# Nat2 – Arylamine N-acetyltransferase 2, Rattus norvegicus

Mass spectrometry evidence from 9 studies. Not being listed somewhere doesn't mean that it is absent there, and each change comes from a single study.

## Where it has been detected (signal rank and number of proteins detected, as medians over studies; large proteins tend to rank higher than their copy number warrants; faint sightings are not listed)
  PC12 cells	no. 1300 of 3900 (1 study)
  lung	no. 2300 of 7600 (2 studies, 2000 to 2600)
  kidney	no. 2600 of 5100 (1 study)
  prostate	no. 2200 of 3900 (1 study)
  liver	no. 2400 of 4100 (1 study)
  testis	no. 3800 of 5600 (1 study)
  NR8383 cells	no. 3900 of 6000 (1 study)

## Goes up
  angiotumoroid (tumor cells plus microvascular fragments) vs tumor cell spheroid, in angiotumoroids of primary rat breast tumor cells co-cultured with adipose-derived microvascular fragments in low-attachment culture vs spheroids of primary rat breast tumor cells grown in low-attachment culture: 1.7x (n=4)
  1 day of differentiation vs undifferentiated myoblasts, in membrane-enriched fraction of rat L6 myoblast cell line differentiated into myotubes: 1.4x (n=3)
  3 days of differentiation vs undifferentiated myoblasts, in membrane-enriched fraction of rat L6 myoblast cell line differentiated into myotubes: 1.9x (n=3)
  7-day myotubes vs undifferentiated myoblasts, in membrane-enriched fraction of rat L6 myoblast cell line differentiated into myotubes: 2.5x (n=3)

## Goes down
  bile acid diet (1% w/w, 10 days) vs control diet, in colonic epithelial cells isolated from male Wistar Munich rats: 1.3x (n=5)

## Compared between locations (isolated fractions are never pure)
  leg muscle vs kidney, in Rattus norvegicus: 2x lower (n=4)
  testis vs kidney, in Rattus norvegicus: 1.9x lower (n=4)